== rpmJ (Large ribosomal subunit protein bL36) in Bacillus subtilis [P20278] ==

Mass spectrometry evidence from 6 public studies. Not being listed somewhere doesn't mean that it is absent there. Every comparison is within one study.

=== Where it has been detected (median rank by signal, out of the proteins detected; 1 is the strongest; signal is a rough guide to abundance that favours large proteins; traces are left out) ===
• cultured cells — rank 270 of 1700 (6 studies, 4 to 560)

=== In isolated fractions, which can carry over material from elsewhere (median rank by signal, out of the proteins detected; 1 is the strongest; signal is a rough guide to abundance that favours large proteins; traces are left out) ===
• cultured cells, soluble fraction — rank 41 of 1700 (1 study)

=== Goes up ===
• Bacillus subtilis strain 168 (KM0) cells grown in mineral salt medium; 75 g/L surfactin (10 min) vs untreated: 2-fold (n=3)
• Bacillus subtilis PY79 cells with stop codons in rsbRA and rsbS and deletion of other stressosome components; 3% ethanol (60 min) vs untreated, in rsbRA/rsbS stop-codon strain: 2.7-fold (n=3)
• Bacillus subtilis cultures grown in LB medium at 37 °C; 30 min at 54 °C vs before heat shock, wild type: 2.2-fold (n=3)
• Bacillus subtilis cultures grown in LB medium at 37 °C; ymcA deletion vs wild type, before heat shock: 5.4-fold (n=3)

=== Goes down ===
• Bacillus subtilis PY79 wild-type cells; 3% ethanol (60 min) vs untreated: 3.3-fold (n=3)
• Bacillus subtilis PY79 cells with clean deletion of rsbRA-rsbS and all other stressosome components vs Bacillus subtilis PY79 wild-type cells; stressosome component deletion vs wild type, untreated: 3.5-fold (n=3)
• Bacillus subtilis PY79 cells with stop codons in rsbRA and rsbS and deletion of other stressosome components vs Bacillus subtilis PY79 wild-type cells; rsbRA and rsbS stop codons with other stressosome component deletions vs wild type, untreated: 4.5-fold (n=3)
• Bacillus subtilis 168 cells grown in LB; transition phase vs late exponential phase, wild type: 3.1-fold (n=4)